== PIN2/TERF1-interacting telomerase inhibitor 1 (PINX1) in Homo sapiens (entries 1 to 184 of 369) ==

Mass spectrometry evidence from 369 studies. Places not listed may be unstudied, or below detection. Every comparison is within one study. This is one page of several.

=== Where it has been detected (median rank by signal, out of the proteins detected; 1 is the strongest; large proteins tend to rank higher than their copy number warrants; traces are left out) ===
* JJN-3 cells: rank 1200 of 8400 (1 study)
* prostate tumor xenograft: rank 540 of 1500 (1 study)
* KCNR cells: rank 1600 of 8700 (1 study)
* AMO-1 cells: rank 1100 of 3900 (2 studies, 730 to 1400)
* 2-cell embryo: rank 1400 of 6100 (1 study)
* HEK293 Flp-In cells: rank 1700 of 8400 (1 study)
* NALM-6 cells: rank 1800 of 8100 (1 study)
* SK-N-BE(2) cells (Homo sapiens with Human alphaherpesvirus 3): rank 1500 of 5600 (1 study)
* MEL202 R625G-DEG cells: rank 1800 of 7900 (1 study)
* MAST109 cells: rank 2000 of 8700 (1 study)
* KM12SM cells: rank 1900 of 6700 (1 study)
* OCI cells: rank 1200 of 2900 (1 study)
* CD4+ T cells: rank 2000 of 7700 (1 study)
* K029A cells: rank 1900 of 6600 (1 study)
* DLD-1 cells: rank 2300 of 8900 (3 studies, 1700 to 4500)
* KYSE-270 cells: rank 2200 of 8300 (1 study)
* OV231 cells: rank 2100 of 7200 (1 study)
* PEO1 cells: rank 2000 of 6300 (1 study)
* SEM cells: rank 2300 of 8100 (1 study)
* Mast97 cells: rank 2400 of 8700 (1 study)
* urothelial cells (Homo sapiens with BK polyomavirus): rank 2300 of 7500 (1 study)
* OMM2.3 cells: rank 1600 of 3300 (1 study)
* urothelial cells: rank 2400 of 7500 (1 study)
* NCI-H929 cells: rank 2600 of 8500 (1 study)
* BeWo b30 cells: rank 1800 of 4000 (1 study)
* embryoid bodies: rank 2500 of 7200 (1 study)
* luminal progenitor cells: rank 2200 of 5800 (1 study)
* pluripotent stem cells: rank 2200 of 5600 (1 study)
* RS4;11 cells: rank 2200 of 5800 (1 study)
* KM12L4a cells: rank 2300 of 5600 (1 study)
* KBM-7 cells: rank 2600 of 7500 (1 study)
* 451Lu cells: rank 1900 of 4000 (1 study)
* embryonic stem cells: rank 2600 of 7100 (6 studies, 2000 to 3800)
* RC-K8 cells: rank 2800 of 7800 (1 study)
* mesenchymal stem cells: rank 2500 of 6300 (1 study)
* KM12C cells: rank 2700 of 6800 (1 study)
* 293T cells: rank 2800 of 7600 (1 study)
* SW620 cells: rank 2800 of 7300 (2 studies, 2700 to 2800)
* HAP1 cells: rank 2800 of 7100 (9 studies, middle half 2400 to 3500)
* KM12 cells: rank 2400 of 5500 (2 studies, 1300 to 3600)
* 293T cells (Homo sapiens with Severe acute respiratory syndrome coronavirus 2): rank 2900 of 7600 (1 study)
* ERα-CALUX cells: rank 2300 of 4700 (1 study)
* imBMEP-A cells: rank 2000 of 3500 (1 study)
* SK-N-BE(2) cells: rank 2700 of 6600 (2 studies, 1600 to 3900)
* neuroblastoma cells: rank 2100 of 3800 (1 study)
* cancer cell lines: rank 2900 of 6900 (2 studies, 2300 to 3500)
* BE(2)-C cells: rank 3000 of 7400 (1 study)
* N/TERT-1 keratinocytes: rank 2900 of 6900 (1 study)
* SF188 cells: rank 1800 of 2800 (1 study)
* Ishikawa cells: rank 2900 of 6800 (1 study)
* induced pluripotent stem cells: rank 3100 of 7700 (14 studies, middle half 2300 to 3600)
* pancreatic cancer cells: rank 2700 of 5900 (2 studies, 2700 to 2800)
* LS180 cells: rank 3700 of 11000 (1 study)
* OCI-AML2 cells: rank 2600 of 5200 (2 studies, 2300 to 2900)
* SIG-M5 cells: rank 2800 of 5800 (1 study)
* iPSC-derived neurons: rank 2900 of 6300 (2 studies, 2800 to 3000)
* 1321N1 cells: rank 3800 of 11000 (1 study)
* renal proximal tubular epithelial cells: rank 3100 of 7500 (1 study)
* renal proximal tubular epithelial cells (Homo sapiens with BK polyomavirus): rank 3100 of 7500 (1 study)
* T-ALL cells: rank 3100 of 7500 (1 study)
* neural progenitor cells: rank 3200 of 7500 (2 studies, 3000 to 3400)
* CD8+ CAR-T cells: rank 2900 of 6400 (1 study)
* SU.86.86 cells: rank 3300 of 7900 (1 study)
* MOLT-4 cells: rank 2800 of 5600 (2 studies, 2700 to 2800)
* A549 cells (Homo sapiens with Influenza A virus): rank 3500 of 8800 (2 studies, 2300 to 4700)
* OV81.2 cells: rank 3200 of 7200 (1 study)
* SD-1 cells: rank 2800 of 5700 (1 study)
* T cells: rank 2400 of 4000 (3 studies, 2000 to 2700)
* Huh7 cells (Homo sapiens with Severe acute respiratory syndrome coronavirus 2): rank 3300 of 7600 (1 study)
* GSC456 glioblastoma stem cells: rank 3200 of 7000 (1 study)
* HEL cells: rank 2900 of 5500 (1 study)
* H460 cells: rank 2700 of 4800 (2 studies, 1100 to 4300)
* OCI-AML3 cells: rank 2800 of 5200 (2 studies, 2200 to 3400)
* TEX cells: rank 3200 of 6800 (1 study)
* iPSC-derived cardiomyocytes: rank 4100 of 11000 (1 study)
* A431 cells: rank 3500 of 8000 (2 studies, 2400 to 4600)
* MIA PaCa-2 cells: rank 3100 of 6100 (7 studies, 2300 to 4100)
* U1 cells (Homo sapiens with Human immunodeficiency virus 1): rank 3200 of 6400 (1 study)
* CuFi-5 cells: rank 2400 of 3700 (1 study)
* OMM2.5 cells: rank 2300 of 3400 (1 study)
* NT2-D1 cells: rank 2800 of 5000 (1 study)
* germinal vesicle oocytes: rank 3100 of 6000 (1 study)
* T-REx-293 cells: rank 3800 of 8900 (1 study)
* HCT116 cells: rank 3300 of 6500 (20 studies, middle half 2700 to 3700)
* K562 cells: rank 3400 of 7100 (13 studies, middle half 3200 to 4100)
* OCI-AML5 cells: rank 3100 of 5900 (1 study)
* kidney tubular epithelial cells: rank 4000 of 9200 (1 study)
* Jurkat cells: rank 3600 of 7500 (9 studies, middle half 2600 to 3800)
* U2OS cells: rank 3500 of 7000 (8 studies, middle half 2600 to 4300)
* U937 cells: rank 3200 of 5800 (5 studies, 2300 to 3400)
* SNU-C5 cells (Homo sapiens with Escherichia coli): rank 4000 of 9100 (1 study)
* A549-ACE2 cells: rank 3100 of 5700 (3 studies, 3100 to 3700)
* SNU-C5 cells: rank 3700 of 8000 (1 study)
* HaCaT cells (Homo sapiens with Human alphaherpesvirus 1): rank 3200 of 5800 (1 study)
* umbilical vein endothelial cells: rank 3400 of 6500 (1 study)
* colon cancer cells: rank 3300 of 6100 (1 study)
* SUM159PT cells: rank 3400 of 6400 (3 studies, 2100 to 4400)
* ChiPS4 cells: rank 2600 of 3900 (1 study)
* EBC-1 cells: rank 3500 of 7100 (1 study)
* HEK293T cells: rank 3500 of 7000 (17 studies, middle half 2600 to 4300)
* lymphoma cell lines: rank 4100 of 9100 (1 study)
* A549-ACE2 cells (Homo sapiens with Severe acute respiratory syndrome coronavirus 2): rank 3200 of 5700 (3 studies, 3100 to 3800)
* HMy2.C1R cells: rank 3800 of 7700 (1 study)
* SW480 cells: rank 3700 of 7400 (4 studies, 2700 to 4300)
* OVCAR-8 cells: rank 3500 of 6600 (1 study)
* SK-MEL-147 cells: rank 3800 of 8000 (1 study)
* ovarian clear cell carcinoma cells: rank 3400 of 6100 (1 study)
* RKO cells: rank 3700 of 7100 (4 studies, 2700 to 4000)
* NB1 cells: rank 4000 of 8300 (2 studies, 3100 to 4800)
* LUHMES cells: rank 3000 of 4700 (2 studies, 2200 to 3800)
* HaCaT cells: rank 4000 of 8400 (3 studies, 3100 to 5800)
* Kasumi-1 cells: rank 2900 of 4500 (3 studies, 2800 to 3800)
* HFFF-TERT fibroblasts (Homo sapiens with Human betaherpesvirus 5): rank 3900 of 7800 (1 study)
* LP-1 cells: rank 4000 of 8100 (1 study)
* BT-549 cells: rank 3800 of 7500 (1 study)
* MOLM-13 cells: rank 3800 of 7600 (2 studies, 3600 to 4100)
* osteosarcoma cells: rank 3700 of 7100 (1 study)
* PLB-985 cells: rank 3400 of 5900 (1 study)
* TIG-3 cells: rank 3600 of 6700 (1 study)
* WM239A cells: rank 3800 of 7200 (1 study)
* T24 cells: rank 3900 of 7700 (2 studies, 2800 to 5000)
* trophectoderm-like cells: rank 4200 of 8600 (1 study)
* NCI-H1568 cells: rank 3800 of 7200 (1 study)
* HEK293 cells: rank 3800 of 7100 (27 studies, middle half 3200 to 4400)
* SK-MEL-2 cells: rank 3600 of 6600 (1 study)
* PL-21 cells: rank 3400 of 5700 (1 study)
* PSN1 cells: rank 4300 of 8900 (1 study)
* Ewing sarcoma xenograft tumors (Homo sapiens with Mus musculus): rank 3400 of 5600 (1 study)
* LNCaP AI cells: rank 3700 of 6700 (1 study)
* MM6 cells: rank 3500 of 5900 (1 study)
* MEG-01 cells: rank 3900 of 7300 (2 studies, 3800 to 4000)
* Huh7 cells (Homo sapiens with SARS coronavirus): rank 3700 of 6500 (1 study)
* MM.1S cells: rank 3800 of 6800 (5 studies, 1300 to 4500)
* Calu-3 cells: rank 4000 of 7400 (2 studies, 3200 to 4800)
* Burkitt lymphoma tumor: rank 3200 of 4900 (1 study)
* SH-SY5Y cells: rank 4300 of 8600 (8 studies, middle half 3900 to 5000)
* BLM cells: rank 4100 of 7700 (1 study)
* Caco-2 cells: rank 4000 of 7400 (1 study)
* SKM-1 cells: rank 3600 of 6000 (1 study)
* HT-1080 cells: rank 4200 of 8200 (3 studies, 2400 to 4300)
* Ramos cells: rank 3500 of 5500 (4 studies, 2600 to 4300)
* THP-1 cells: rank 3700 of 6200 (4 studies, 3000 to 4200)
* EOL-1 cells: rank 3600 of 5900 (1 study)
* giant cell tumor of bone cells: rank 4000 of 7000 (1 study)
* MFM223 and MDA-MB-231 cells: rank 4000 of 6900 (1 study)
* gastric cancer cell lines: rank 4100 of 7500 (1 study)
* A549 cells: rank 4000 of 6900 (13 studies, middle half 3400 to 4300)
* JeKo-1 cells: rank 3600 of 5500 (1 study)
* Caco-2 cells (Homo sapiens with Severe acute respiratory syndrome coronavirus 2): rank 4100 of 7400 (1 study)
* 22Rv1 cells: rank 3400 of 5100 (3 studies, 2900 to 4000)
* LM2 cells: rank 4200 of 7400 (1 study)
* bone marrow mesenchymal stem cells: rank 4100 of 7100 (1 study)
* RPMI-8226 cells: rank 3800 of 6200 (2 studies, 3000 to 4700)
* OCI-Ly1 cells: rank 4300 of 7900 (1 study)
* tumor pericytes: rank 3700 of 5600 (1 study)
* HMC3 cells: rank 4500 of 8100 (2 studies, 4000 to 5000)
* A375 cells: rank 4300 of 7400 (4 studies, 1900 to 5200)
* glioblastoma cells: rank 4100 of 6900 (2 studies, 2300 to 5900)
* A2780 cells: rank 4300 of 7600 (2 studies, 4300 to 4400)
* A549-ACE2 cells (Homo sapiens with Severe acute respiratory syndrome-related coronavirus): rank 3800 of 5700 (1 study)
* GP2d cells: rank 3900 of 6200 (1 study)
* cultured cancer cells: rank 4600 of 8300 (1 study)
* MV4-11 cells: rank 4100 of 6700 (5 studies, 2400 to 4800)
* MDA-MB-231 cells: rank 4900 of 9400 (3 studies, 2400 to 5200)
* SK-MEL-28 cells: rank 5200 of 11000 (1 study)
* AML cells: rank 4100 of 6600 (1 study)
* UT-7 cells: rank 3900 of 5900 (1 study)
* fibroblasts: rank 4400 of 7600 (1 study)
* Mono-Mac-6 cells: rank 3900 of 6000 (1 study)
* HT-29 cells: rank 4300 of 7100 (2 studies, 4000 to 4600)
* NCI-H2030 cells: rank 4000 of 6200 (1 study)
* Flp-In T-REx 293 cells: rank 4700 of 8300 (1 study)
* Huh7 cells: rank 4500 of 7600 (7 studies, 3000 to 6700)
* choroid plexus organoids: rank 4100 of 6300 (1 study)
* HFFF-TERT fibroblasts: rank 4300 of 6900 (2 studies, 3900 to 4700)
* MCF-7 cells: rank 4600 of 7800 (9 studies, middle half 4000 to 5100)
* A549 cells (Homo sapiens with Simian adenovirus Y25 with Severe acute respiratory syndrome coronavirus 2): rank 4200 of 6400 (1 study)
* LPS141 cells: rank 4300 of 6600 (1 study)
* LNCaP cells: rank 4200 of 6300 (1 study)
* colorectal cancer organoids: rank 4100 of 6200 (1 study)
* LS1034 cells: rank 4700 of 7900 (1 study)
* OVCAR-3 cells: rank 4900 of 8700 (2 studies, 4500 to 5400)
* HFFF-TERT fibroblasts (Homo sapiens with Vaccinia virus): rank 4400 of 6900 (2 studies, 4000 to 4800)
* KG-1a cells: rank 4100 of 6000 (1 study)